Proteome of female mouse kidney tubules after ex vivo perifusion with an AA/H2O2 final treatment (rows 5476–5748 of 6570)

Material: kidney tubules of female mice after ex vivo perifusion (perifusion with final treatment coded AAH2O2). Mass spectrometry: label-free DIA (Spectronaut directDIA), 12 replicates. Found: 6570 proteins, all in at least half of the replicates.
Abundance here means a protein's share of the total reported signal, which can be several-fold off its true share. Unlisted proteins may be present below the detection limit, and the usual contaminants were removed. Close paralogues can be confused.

Collagen alpha-1(XV) chain (Col15a1) [O35206]: 3.3 ppm, found in 10 of 12; DNA excision repair protein ERCC-1 (Ercc1) [P07903]: 3.3 ppm, found in 11 of 12; Ubiquitin carboxyl-terminal hydrolase MINDY-3 (Mindy3) [Q9CV28]: 3.3 ppm, found in 9 of 12; Protein phosphatase 1 regulatory subunit 14B (Ppp1r14b) [Q62084]: 3.3 ppm; Sorting nexin-33 (Snx33) [Q4VAA7]: 3.3 ppm, found in 11 of 12; Zinc finger FYVE domain-containing protein 21 (Zfyve21) [Q8VCM3]: 3.3 ppm, found in 9 of 12; Suppressor of fused homolog (Sufu) [Q9Z0P7]: 3.3 ppm, found in 11 of 12; N(6)-adenosine-methyltransferase catalytic subunit METTL3 (Mettl3) [Q8C3P7]: 3.3 ppm, found in 11 of 12; Inactive rhomboid protein 1 (Rhbdf1) [Q6PIX5]: 3.3 ppm; Potassium channel tetramerisation domain containing 12b (Kctd12b) [Q8C7J6]: 3.3 ppm, found in 11 of 12; E3 ubiquitin-protein ligase MGRN1 (Mgrn1) [Q9D074]: 3.3 ppm, found in 11 of 12; Ral GTPase-activating protein subunit alpha-1 (Ralgapa1) [Q6GYP7]: 3.3 ppm; RB1-inducible coiled-coil protein 1 (Rb1cc1) [Q9ESK9]: 3.3 ppm, found in 11 of 12; Cytochrome c oxidase copper chaperone (Cox17) [P56394]: 3.3 ppm, found in 11 of 12; Reticulophagy regulator 1 (Retreg1) [Q8VE91]: 3.3 ppm, found in 11 of 12; NudC domain-containing protein 1 (Nudcd1) [Q6PIP5]: 3.3 ppm, found in 10 of 12; Probable E3 ubiquitin-protein ligase IRF2BPL (Irf2bpl) [Q8K3X4]: 3.3 ppm; RNA helicase (Dhx35) [A2ACQ1]: 3.3 ppm; Histone-lysine N-methyltransferase SMYD3 (Smyd3) [Q9CWR2]: 3.3 ppm, found in 11 of 12; B-cell CLL/lymphoma 7 protein family member B (Bcl7b) [Q921K9]: 3.3 ppm, found in 11 of 12; Epiplakin (Eppk1) [Q8R0W0]: 3.3 ppm, found in 7 of 12; Protein CutA (Cuta) [Q9CQ89]: 3.3 ppm, found in 10 of 12; Mitogen-activated protein kinase kinase kinase kinase 3 (Map4k3) [Q99JP0]: 3.3 ppm; STING ER exit protein (Steep1) [Q8VDP2]: 3.3 ppm, found in 7 of 12; Uncharacterized protein KIAA1143 homolog (Q8K039): 3.3 ppm, found in 7 of 12; Anaphase-promoting complex subunit 2 (Anapc2) [Q8BZQ7]: 3.3 ppm, found in 11 of 12; Tetratricopeptide repeat domain 13 (Ttc13) [A0A1L1SSC7]: 3.2 ppm, found in 11 of 12; Inositol polyphosphate-4-phosphatase type I A (Inpp4a) [Q9EPW0]: 3.2 ppm, found in 11 of 12.
CAP-Gly domain-containing linker protein 4 (Clip4) [Q8CI96]: 3.2 ppm, found in 11 of 12; H-2 class I histocompatibility antigen, Q10 alpha chain (H2-Q10) [P01898]: 3.2 ppm, found in 10 of 12; Neuroblastoma amplified sequence (Nbas) [E9Q411]: 3.2 ppm; Histone acetyltransferase KAT8 (Kat8) [Q9D1P2]: 3.2 ppm, found in 10 of 12; General transcription factor 3C polypeptide 2 (Gtf3c2) [Q8BL74]: 3.2 ppm; U3 small nucleolar ribonucleoprotein protein MPP10 (Mphosph10) [Q810V0]: 3.2 ppm; PDZ and LIM domain protein 3 (Pdlim3) [O70209]: 3.2 ppm, found in 11 of 12; Membrane-bound glycerophospholipid O-acyltransferase 2 (Mboat2) [Q8R3I2]: 3.2 ppm, found in 10 of 12; Alpha-1,6-mannosylglycoprotein 6-beta-N-acetylglucosaminyltransferase A (Mgat5) [Q8R4G6]: 3.2 ppm, found in 11 of 12; Zinc finger protein 771 (Znf771) [Q8BJ90]: 3.2 ppm, found in 10 of 12; Coiled-coil domain-containing protein 50 (Ccdc50) [Q810U5]: 3.2 ppm, found in 9 of 12; Protein DOP1A (Dop1a) [Q8BL99]: 3.2 ppm, found in 11 of 12; Translation initiation factor eIF2 assembly protein (Cdc123) [Q8CII2]: 3.2 ppm, found in 9 of 12; 3-hydroxy-3-methylglutaryl-coenzyme A reductase (Hmgcr) [Q01237]: 3.2 ppm; Exportin-4 (Xpo4) [Q9ESJ0]: 3.2 ppm; Casein kinase I isoform gamma-3 (Csnk1g3) [Q8C4X2]: 3.2 ppm; Multivesicular body subunit 12B (Mvb12b) [Q6KAU4]: 3.2 ppm; Beta-adducin (Add2) [Q9QYB8]: 3.2 ppm, found in 6 of 12; RNA-binding protein 33 (Rbm33) [Q9CXK9]: 3.2 ppm; Calcium-transporting ATPase type 2C member 1 (Atp2c1) [Q80XR2]: 3.2 ppm; CST complex subunit STN1 (Stn1) [Q8K2X3]: 3.2 ppm, found in 9 of 12; Spliceosome-associated protein CWC27 homolog (Cwc27) [Q3TKY6]: 3.2 ppm; Ubiquitin domain-containing protein UBFD1 (Ubfd1) [Q78JW9]: 3.2 ppm; E3 ubiquitin-protein ligase ZNRF2 (Znrf2) [Q71FD5]: 3.2 ppm, found in 11 of 12; Laminin subunit alpha-2 (Lama2) [Q60675]: 3.2 ppm; Neuralized-like protein 4 (Neurl4) [Q5NCX5]: 3.2 ppm; Polyamine-transporting ATPase 13A3 (Atp13a3) [Q5XF89]: 3.2 ppm; RNA polymerase II-associated protein 3 (Rpap3) [Q9D706]: 3.2 ppm.
DmX-like protein 2 (Dmxl2) [Q8BPN8]: 3.2 ppm; Deoxyribose-phosphate aldolase (Dera) [Q91YP3]: 3.1 ppm; Vacuolar protein sorting-associated protein 8 homolog (Vps8) [Q0P5W1]: 3.1 ppm; Tight junction-associated protein 1 (Tjap1) [Q9DCD5]: 3.1 ppm, found in 10 of 12; F-box only protein 4 (Fbxo4) [Q8CHQ0]: 3.1 ppm; Maturin (Mturn) [Q8CGA4]: 3.1 ppm, found in 9 of 12; Guanylate-binding protein 6 (Gbp6) [A0A0G2JDV3]: 3.1 ppm; Palmitoyltransferase ZDHHC13 (Zdhhc13) [Q9CWU2]: 3.1 ppm, found in 11 of 12; Protein-L-isoaspartate O-methyltransferase domain-containing protein 2 (Pcmtd2) [Q8BHD8]: 3.1 ppm, found in 11 of 12; Zinc finger protein with KRAB and SCAN domains 1 (Zkscan1) [Q8BGS3]: 3.1 ppm; Serine/Arginine-related protein 53 (Rsrc1) [Q9DBU6]: 3.1 ppm, found in 11 of 12; MAGUK p55 subfamily member 2 (Mpp2) [Q9WV34]: 3.1 ppm, found in 11 of 12; Sentrin-specific protease 7 (Senp7) [Q8BUH8]: 3.1 ppm; Transcription elongation factor SPT5 (Supt5h) [O55201]: 3.1 ppm; Ribonuclease T2-A (Rnaset2a/Rnaset2b) [C0HKG5]: 3.1 ppm, found in 11 of 12; CTD small phosphatase-like protein 2 (Ctdspl2) [Q8BG15]: 3.1 ppm, found in 11 of 12; E3 ubiquitin-protein ligase DTX3L (Dtx3l) [Q3UIR3]: 3.1 ppm, found in 11 of 12; Threonine--tRNA ligase 2, cytoplasmic (Tars3) [Q8BLY2]: 3.1 ppm; ATP-binding cassette sub-family A member 9 (Abca9) [Q8K449]: 3.1 ppm, found in 10 of 12; Histone acetyltransferase p300 (Ep300) [B2RWS6]: 3.1 ppm; Mitochondrial genome maintenance exonuclease 1 (Mgme1) [Q9CXC3]: 3.1 ppm, found in 7 of 12; Prolyl 3-hydroxylase OGFOD1 (Ogfod1) [Q3U0K8]: 3.1 ppm, found in 11 of 12; Inter-alpha-trypsin inhibitor heavy chain H1 (Itih1) [Q61702]: 3.1 ppm, found in 10 of 12; Heparan N-sulfatase (Sgsh) [Q9EQ08]: 3.1 ppm, found in 6 of 12; Intraflagellar transport protein 122 homolog (Ift122) [Q6NWV3]: 3.1 ppm; Arginine/serine-rich coiled-coil protein 2 (Rsrc2) [A2RTL5]: 3.1 ppm; Zinc finger MYM-type protein 4 (Zmym4) [A2A791]: 3.1 ppm; Metal transporter CNNM4 (Cnnm4) [Q69ZF7]: 3.1 ppm, found in 11 of 12.
AP-4 complex accessory subunit RUSC1 (Rusc1) [Q8BG26]: 3.1 ppm; Gap junction alpha-5 protein (Gja5) [Q01231]: 3.1 ppm, found in 10 of 12; Histone deacetylase 11 (Hdac11) [Q91WA3]: 3.1 ppm, found in 8 of 12; tRNA (guanine-N(7)-)-methyltransferase non-catalytic subunit WDR4 (Wdr4) [Q9EP82]: 3.1 ppm, found in 7 of 12; Leucine-rich repeat and calponin homology domain-containing protein 4 (Lrch4) [Q921G6]: 3.1 ppm; Sodium-dependent multivitamin transporter (Slc5a6) [Q5U4D8]: 3.1 ppm, found in 9 of 12; Deoxynucleotidyltransferase terminal-interacting protein 2 (Dnttip2) [Q8R2M2]: 3.1 ppm; Serine/threonine-protein kinase 16 (Stk16) [O88697]: 3.1 ppm, found in 11 of 12; Ribonuclease P protein subunit p25-like protein (Rpp25l) [Q99JH1]: 3.1 ppm, found in 10 of 12; Polyhomeotic-like protein 3 (Phc3) [Q8CHP6]: 3.1 ppm, found in 11 of 12; SWI/SNF-related matrix-associated actin-dependent regulator of chromatin subfamily D member 2 (Smarcd2) [Q99JR8]: 3.1 ppm; Integrator complex subunit 2 (Ints2) [Q80UK8]: 3.1 ppm, found in 11 of 12; Epithelial sodium channel subunit alpha (Scnn1a) [Q61180]: 3.1 ppm; Protein CUSTOS (Custos) [Q3UY34]: 3.1 ppm, found in 11 of 12; Specifically androgen-regulated gene protein (Sarg) [Q8BI29]: 3.1 ppm; Protein angel homolog 2 (Angel2) [Q8K1C0]: 3.1 ppm; Golgi-associated plant pathogenesis-related protein 1 (Glipr2) [Q9CYL5]: 3.1 ppm, found in 9 of 12; General transcription factor IIH subunit 4 (Gtf2h4) [O70422]: 3 ppm, found in 10 of 12; Coiled-coil domain-containing protein 134 (Ccdc134) [Q8C7V8]: 3 ppm, found in 11 of 12; Rab GTPase-binding effector protein 1 (Rabep1) [O35551]: 3 ppm; Protein FAM13A (Fam13a) [Q8BGI4]: 3 ppm; Protein Njmu-R1 (Q9CYI0): 3 ppm; Double-strand break repair protein MRE11 (Mre11) [Q61216]: 3 ppm; Ran-binding protein 9 (Ranbp9) [P69566]: 3 ppm; Rho GTPase-activating protein 12 (Arhgap12) [Q8C0D4]: 3 ppm; Zinc finger protein 512B (Zfp512b) [Q6PHP4]: 3 ppm; U3 small nucleolar RNA-associated protein 15 homolog (Utp15) [Q8C7V3]: 3 ppm, found in 11 of 12; Protein phosphatase 1 regulatory inhibitor subunit 16B (Ppp1r16b) [Q8VHQ3]: 3 ppm, found in 11 of 12.
DNA ligase 3 (Lig3) [P97386]: 3 ppm; Pecanex-like protein 3 (Pcnx3) [Q8VI59]: 3 ppm, found in 7 of 12; Putative GTP-binding protein 6 (Gtpbp6) [Q3U6U5]: 3 ppm; Galectin-9 (Lgals9) [O08573]: 3 ppm, found in 10 of 12; Histone H2A type 2-C (H2ac20/Hist2h2aa1) [Q64523]: 3 ppm, found in 10 of 12; ADP-ribosylation factor-like protein 6-interacting protein 6 (Arl6ip6) [Q8BH07]: 3 ppm, found in 9 of 12; Fasciculation and elongation protein zeta-2 (Fez2) [Q6TYB5]: 3 ppm, found in 11 of 12; Rab9 effector protein with kelch motifs (Rabepk) [Q8VCH5]: 3 ppm, found in 11 of 12; Molybdopterin synthase catalytic subunit (Mocs2) [Q9Z223]: 3 ppm, found in 11 of 12; Cyclin-dependent kinase 6 (Cdk6) [Q64261]: 3 ppm, found in 11 of 12; BTB/POZ domain-containing adapter for CUL3-mediated RhoA degradation protein 2 (Tnfaip1) [O70479]: 3 ppm; Zinc finger and BTB domain-containing protein 7A (Zbtb7a) [O88939]: 3 ppm, found in 11 of 12; AP-5 complex subunit beta-1 (Ap5b1) [Q3TAP4]: 3 ppm, found in 9 of 12; Nonsense-mediated mRNA decay factor SMG5 (Smg5) [Q6ZPY2]: 3 ppm; AP-4 complex subunit mu-1 (Ap4m1) [Q9JKC7]: 3 ppm, found in 9 of 12; Matrilin-2 (Matn2) [O08746]: 3 ppm, found in 10 of 12; DIS3-like exonuclease 1 (Dis3l) [Q8C0S1]: 3 ppm, found in 11 of 12; Zinc finger protein ubi-d4 (Dpf2) [Q61103]: 3 ppm, found in 11 of 12; Structural maintenance of chromosomes flexible hinge domain-containing protein 1 (Smchd1) [Q6P5D8]: 3 ppm; Mitogen-activated protein kinase kinase kinase 7 (Map3k7) [Q62073]: 3 ppm, found in 11 of 12; Pescadillo homolog (Pes1) [Q9EQ61]: 3 ppm; BLOC-2 complex member HPS5 (Hps5) [P59438]: 3 ppm; Cyclin-dependent kinase 4 (Cdk4) [P30285]: 2.9 ppm, found in 11 of 12; pre-rRNA 2'-O-ribose RNA methyltransferase FTSJ3 (Ftsj3) [Q9DBE9]: 2.9 ppm; Dynein axonemal assembly factor 10 (Dnaaf10) [Q8BGF3]: 2.9 ppm; Guanine nucleotide-binding protein-like 3 (Gnl3) [Q8CI11]: 2.9 ppm; Presenilin-2 (Psen2) [Q61144]: 2.9 ppm; Neurochondrin (Ncdn) [Q9Z0E0]: 2.9 ppm, found in 11 of 12.
Actin filament-associated protein 1-like 2 (Afap1l2) [Q5DTU0]: 2.9 ppm; RISC-loading complex subunit TARBP2 (Tarbp2) [P97473]: 2.9 ppm, found in 11 of 12; Transformation/transcription domain-associated protein (Trrap) [Q80YV3]: 2.9 ppm; Adipose-secreted signaling protein (Adissp) [Q9D1K7]: 2.9 ppm, found in 10 of 12; Intermembrane lipid transfer protein VPS13B (Vps13b) [Q80TY5]: 2.9 ppm, found in 9 of 12; Phosphatidylinositol 4-phosphate 5-kinase type-1 alpha (Pip5k1a) [P70182]: 2.9 ppm; Neurabin I (Ppp1r9a) [Q7TN74]: 2.9 ppm; Nuclear speckle splicing regulatory protein 1 (Nsrp1) [Q5NCR9]: 2.9 ppm; Putative glutathione-specific gamma-glutamylcyclotransferase 2 (Chac2) [Q9CQG1]: 2.9 ppm, found in 11 of 12; Transducin beta-like protein 3 (Tbl3) [Q8C4J7]: 2.9 ppm; Mitogen-activated protein kinase kinase kinase kinase 4 (Map4k4) [P97820]: 2.9 ppm; BTB/POZ domain-containing protein KCTD21 (Kctd21) [Q3URF8]: 2.9 ppm, found in 9 of 12; U3 small nucleolar ribonucleoprotein protein IMP3 (Imp3) [Q921Y2]: 2.9 ppm, found in 11 of 12; WD repeat-containing protein 55 (Wdr55) [Q9CX97]: 2.9 ppm; ADP-dependent glucokinase (Adpgk) [Q8VDL4]: 2.9 ppm, found in 10 of 12; ATPase family, AAA domain containing 2B (Atad2b) [E9Q166]: 2.9 ppm; Interleukin-1 receptor-associated kinase 1 (Irak1) [Q62406]: 2.9 ppm, found in 8 of 12; 5-azacytidine-induced protein 2 (Azi2) [Q9QYP6]: 2.9 ppm, found in 8 of 12; Androgen receptor (Ar) [P19091]: 2.9 ppm, found in 10 of 12; TP53-binding protein 1 (Tp53bp1) [P70399]: 2.9 ppm; Protein kinase C zeta type (Prkcz) [Q02956]: 2.9 ppm, found in 11 of 12; DNA-dependent protein kinase catalytic subunit (Prkdc) [P97313]: 2.9 ppm; Forkhead box protein K1 (Foxk1) [P42128]: 2.9 ppm, found in 11 of 12; Geranylgeranyl pyrophosphate synthase (Ggps1) [Q9WTN0]: 2.9 ppm, found in 11 of 12; Anaphase-promoting complex subunit 7 (Anapc7) [Q9WVM3]: 2.9 ppm, found in 11 of 12; Phosphatidate phosphatase LPIN1 (Lpin1) [Q91ZP3]: 2.9 ppm; 1-phosphatidylinositol 4,5-bisphosphate phosphodiesterase delta-3 (Plcd3) [Q8K2J0]: 2.9 ppm, found in 8 of 12; Replication factor C subunit 1 (Rfc1) [P35601]: 2.9 ppm, found in 11 of 12.
GATOR2 complex protein WDR59 (Wdr59) [Q8C0M0]: 2.9 ppm, found in 9 of 12; Alpha-mannosidase 2x (Man2a2) [Q8BRK9]: 2.9 ppm, found in 8 of 12; PDCD10 and GCKIII kinases-associated protein 1 (Pgcka1) [Q99K99]: 2.9 ppm; Small COPII coat GTPase SAR1A (Sar1a) [P36536]: 2.9 ppm, found in 9 of 12; Ras-related protein Rab-7L1 (Rab29) [Q91YQ1]: 2.8 ppm, found in 7 of 12; USP6 N-terminal-like protein (Usp6nl) [Q80XC3]: 2.8 ppm; Rab11 family-interacting protein 2 (Rab11fip2) [G3XA57]: 2.8 ppm; Eukaryotic translation initiation factor 4E type 2 (Eif4e2) [Q8BMB3]: 2.8 ppm, found in 11 of 12; Voltage-gated potassium channel subunit beta-2 (Kcnab2) [P62482]: 2.8 ppm, found in 9 of 12; Endomucin (Emcn) [Q9R0H2]: 2.8 ppm; Fibronectin type III domain-containing protein 3B (Fndc3b) [Q6NWW9]: 2.8 ppm, found in 11 of 12; Phosphatidylinositol 4-kinase beta (Pi4kb) [Q8BKC8]: 2.8 ppm; RAF proto-oncogene serine/threonine-protein kinase (Raf1) [Q99N57]: 2.8 ppm, found in 11 of 12; Phosphofurin acidic cluster sorting protein 2 (Pacs2) [Q3V3Q7]: 2.8 ppm, found in 11 of 12; Microtubule-associated serine/threonine-protein kinase 4 (Mast4) [Q811L6]: 2.8 ppm; Suppressor of SWI4 1 homolog (Ppan) [Q91YU8]: 2.8 ppm; Poly(ADP-ribose) glycohydrolase (Parg) [O88622]: 2.8 ppm; Something about silencing protein 10 (Utp3) [Q9JI13]: 2.8 ppm, found in 11 of 12; SURP and G-patch domain-containing protein 1 (Sugp1) [Q8CH02]: 2.8 ppm; Helicase-like transcription factor (Hltf) [Q6PCN7]: 2.8 ppm; Cytospin-B (Specc1) [Q5SXY1]: 2.8 ppm; Glycogen [starch] synthase, liver (Gys2) [Q8VCB3]: 2.8 ppm, found in 11 of 12; Coilin (Coil) [Q5SU73]: 2.8 ppm; E3 ubiquitin-protein ligase HERC2 (Herc2) [Q4U2R1]: 2.8 ppm; Leucine zipper protein 1 (Luzp1) [Q8R4U7]: 2.8 ppm; non-specific serine/threonine protein kinase (Trp53rka) [Q5U452]: 2.8 ppm, found in 9 of 12; U8 snoRNA-decapping enzyme (Nudt16) [Q6P3D0]: 2.8 ppm, found in 10 of 12; Fetuin-B (Fetub) [Q9QXC1]: 2.8 ppm, found in 8 of 12.
Segment polarity protein dishevelled homolog DVL-1 (Dvl1) [P51141]: 2.8 ppm, found in 11 of 12; GTPase Era, mitochondrial (Eral1) [Q9CZU4]: 2.8 ppm; Tectonin beta-propeller repeat-containing protein 1 (Tecpr1) [Q80VP0]: 2.8 ppm, found in 11 of 12; Vacuolar protein sorting-associated protein 37A (Vps37a) [Q8CHS8]: 2.8 ppm, found in 11 of 12; Charged multivesicular body protein 5 (Chmp5) [Q9D7S9]: 2.8 ppm, found in 11 of 12; Procollagen-lysine,2-oxoglutarate 5-dioxygenase 1 (Plod1) [Q9R0E2]: 2.8 ppm, found in 7 of 12; Small nuclear ribonucleoprotein E (Snrpe) [P62305]: 2.8 ppm, found in 7 of 12; Protein Shroom3 (Shroom3) [Q9QXN0]: 2.8 ppm; Mediator of RNA polymerase II transcription subunit 14 (Med14) [A2ABV5]: 2.8 ppm, found in 11 of 12; Mitogen-activated protein kinase kinase kinase 2 (Map3k2) [Q61083]: 2.8 ppm, found in 11 of 12; Nuclear receptor subfamily 2 group F member 6 (Nr2f6) [P43136]: 2.7 ppm, found in 9 of 12; Formin-like protein 1 (Fmnl1) [Q9JL26]: 2.7 ppm; Glutathione S-transferase Mu 4 (Gstm4) [Q8R5I6]: 2.7 ppm, found in 8 of 12; N-acetylglucosamine-1-phosphodiester alpha-N-acetylglucosaminidase (Nagpa) [Q8BJ48]: 2.7 ppm, found in 8 of 12; Voltage-dependent calcium channel subunit alpha-2/delta-1 (Cacna2d1) [O08532]: 2.7 ppm, found in 9 of 12; RAS protein activator like 2 (Rasal2) [E9PW37]: 2.7 ppm; Phospholipase DDHD1 (Ddhd1) [Q80YA3]: 2.7 ppm, found in 8 of 12; Ubiquitin carboxyl-terminal hydrolase 48 (Usp48) [Q3V0C5]: 2.7 ppm, found in 11 of 12; DNA polymerase delta catalytic subunit (Pold1) [P52431]: 2.7 ppm, found in 11 of 12; Biorientation of chromosomes in cell division protein 1-like 1 (Bod1l) [E9Q6J5]: 2.7 ppm; TGF-beta-activated kinase 1 and MAP3K7-binding protein 1 (Tab1) [Q8CF89]: 2.7 ppm, found in 11 of 12; EGF domain-specific O-linked N-acetylglucosamine transferase (Eogt) [Q8BYW9]: 2.7 ppm, found in 10 of 12; Retinoblastoma-like protein 2 (Rbl2) [Q64700]: 2.7 ppm; BRCA1-associated protein (Brap) [Q99MP8]: 2.7 ppm; BBSome complex member BBS7 (Bbs7) [Q8K2G4]: 2.7 ppm, found in 11 of 12; Serine/threonine-protein kinase RIO3 (Riok3) [Q9DBU3]: 2.7 ppm, found in 6 of 12; TBC1 domain family member 8B (Tbc1d8b) [A3KGB4]: 2.7 ppm; Guanylate-binding protein 2 (Gbp2) [Q9Z0E6]: 2.7 ppm, found in 10 of 12.
Zinc finger CCCH domain-containing protein 13 (Zc3h13) [E9Q784]: 2.7 ppm; H/ACA ribonucleoprotein complex subunit 2 (Nhp2) [Q9CRB2]: 2.7 ppm; Activating signal cointegrator 1 complex subunit 2 (Ascc2) [Q91WR3]: 2.7 ppm, found in 11 of 12; Merlin (Nf2) [P46662]: 2.7 ppm, found in 10 of 12; mRNA decay activator protein ZFP36L1 (Zfp36l1) [P23950]: 2.7 ppm, found in 8 of 12; Stonin-2 (Ston2) [Q8BZ60]: 2.7 ppm; Alpha/beta hydrolase domain-containing protein 17B (Abhd17b) [Q7M759]: 2.7 ppm, found in 11 of 12; Retinoic acid receptor RXR-beta (Rxrb) [P28704]: 2.7 ppm, found in 10 of 12; Putative ATP-dependent RNA helicase DHX57 (Dhx57) [Q6P5D3]: 2.7 ppm, found in 8 of 12; Transmembrane and coiled-coil domain protein 3 (Tmcc3) [Q8R310]: 2.7 ppm; RNA-binding protein PNO1 (Pno1) [Q9CPS7]: 2.7 ppm, found in 11 of 12; Abscission/NoCut checkpoint regulator (Zfyve19) [Q9DAZ9]: 2.7 ppm; FRY like transcription coactivator (Fryl) [F8VQ05]: 2.7 ppm, found in 11 of 12; Sodium/myo-inositol cotransporter 2 (Slc5a11) [Q8K0E3]: 2.7 ppm; Breast cancer anti-estrogen resistance protein 3 homolog (Bcar3) [Q9QZK2]: 2.6 ppm, found in 11 of 12; Polyprenol dehydrogenase (Dhrsx) [Q8VBZ0]: 2.6 ppm, found in 8 of 12; Differentially expressed in FDCP 8 (Def8) [Q99J78]: 2.6 ppm, found in 11 of 12; Immunoglobulin heavy constant alpha (Igha) [A0A0A6YXW6]: 2.6 ppm, found in 9 of 12; Reticulophagy regulator 3 (Retreg3) [Q9CQV4]: 2.6 ppm, found in 9 of 12; Guanylate cyclase soluble subunit alpha-1 (Gucy1a1) [Q9ERL9]: 2.6 ppm, found in 11 of 12; PDZ and LIM domain protein 1 (Pdlim1) [O70400]: 2.6 ppm; Lysozyme C-1 (Lyz1) [P17897]: 2.6 ppm, found in 11 of 12; Circadian locomoter output cycles protein kaput (Clock) [O08785]: 2.6 ppm, found in 11 of 12; Endoribonuclease Dicer (Dicer1) [Q8R418]: 2.6 ppm, found in 11 of 12; Son of sevenless homolog 2 (Sos2) [Q02384]: 2.6 ppm, found in 11 of 12; Prolyl endopeptidase-like (Prepl) [Q8C167]: 2.6 ppm, found in 9 of 12; Serine/threonine-protein kinase 11-interacting protein (Stk11ip) [Q3TAA7]: 2.6 ppm, found in 11 of 12; CYFIP-related Rac1 interactor B (Cyrib) [Q921M7]: 2.6 ppm, found in 11 of 12.
HEAT repeat-containing protein 5A (Heatr5a) [Q5PRF0]: 2.6 ppm, found in 7 of 12; Alpha-1,2-mannosyltransferase ALG9 (Alg9) [Q8VDI9]: 2.6 ppm, found in 11 of 12; Protein C10 (Grcc10) [O35127]: 2.6 ppm, found in 11 of 12; Interferon-activable protein 204 (Ifi204) [P0DOV2]: 2.6 ppm; Ribosomal RNA processing protein 1 homolog A (Rrp1) [P56183]: 2.6 ppm, found in 10 of 12; Uridine-cytidine kinase 2 (Uck2) [Q99PM9]: 2.6 ppm, found in 6 of 12; U3 small nucleolar RNA-associated protein 18 homolog (Utp18) [Q5SSI6]: 2.6 ppm, found in 11 of 12; Mediator of RNA polymerase II transcription subunit 24 (Med24) [Q99K74]: 2.6 ppm, found in 9 of 12; RNA/RNP complex-1-interacting phosphatase (Dusp11) [Q6NXK5]: 2.6 ppm, found in 11 of 12; RRP12-like protein (Rrp12) [Q6P5B0]: 2.6 ppm; Surfeit locus protein 2 (Surf2) [P09926]: 2.6 ppm, found in 10 of 12; Filamin A-interacting protein 1-like (Filip1l) [Q6P6L0]: 2.6 ppm, found in 11 of 12; E3 ubiquitin-protein ligase Rnf220 (Rnf220) [Q6PDX6]: 2.6 ppm, found in 9 of 12; E3 ubiquitin-protein ligase RING1 (Ring1) [O35730]: 2.6 ppm; Transmembrane protein 139 (Tmem139) [E9PX92]: 2.6 ppm, found in 9 of 12; RILP-like protein 2 (Rilpl2) [Q99LE1]: 2.6 ppm, found in 11 of 12; ETS domain-containing transcription factor ERF (Erf) [P70459]: 2.5 ppm, found in 11 of 12; Prenylcysteine oxidase 1-like (Pcyox1l) [Q8C7K6]: 2.5 ppm, found in 11 of 12; Ribosomal oxygenase 1 (Riox1) [Q9JJF3]: 2.5 ppm, found in 11 of 12; Ataxin-1 (Atxn1) [P54254]: 2.5 ppm; Msx2-interacting protein (Spen) [Q62504]: 2.5 ppm.